# A0A075B7I9, Ig-like domain-containing protein in Sus scrofa

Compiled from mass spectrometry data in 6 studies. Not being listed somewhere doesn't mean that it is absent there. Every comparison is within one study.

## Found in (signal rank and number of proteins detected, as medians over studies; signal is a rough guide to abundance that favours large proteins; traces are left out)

* blood serum: #64 of 320 (1 study)
* stomach pylorus: #250 of 3000 (1 study)
* stomach fundus: #250 of 2400 (1 study)
* ileum: #350 of 3300 (1 study)
* cerebrospinal fluid: #430 of 740 (1 study)
* cecum: #2100 of 3500 (1 study)
* lung: #3000 of 6100 (1 study)

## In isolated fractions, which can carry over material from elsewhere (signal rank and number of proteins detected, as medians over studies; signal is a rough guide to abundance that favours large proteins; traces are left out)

* blood plasma, depleted of abundant proteins: #230 of 1100 (1 study)
* gastric parietal cells, tubulovesicles: #510 of 2400 (1 study)
* gastric parietal cells, stimulation-associated vesicles: #600 of 2400 (1 study)